HP domain-containing protein (LOC101268090), Solanum lycopersicum

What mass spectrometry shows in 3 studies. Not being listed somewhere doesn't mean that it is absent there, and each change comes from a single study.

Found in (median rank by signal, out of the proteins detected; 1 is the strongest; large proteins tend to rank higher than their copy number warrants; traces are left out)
• stamen [rank 400 of 2100 (1 study)]
• leaf [rank 470 of 2100 (1 study)]

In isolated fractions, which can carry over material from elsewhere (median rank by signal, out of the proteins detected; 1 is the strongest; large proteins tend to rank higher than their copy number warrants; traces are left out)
• phloem exudate [rank 280 of 1900 (1 study)]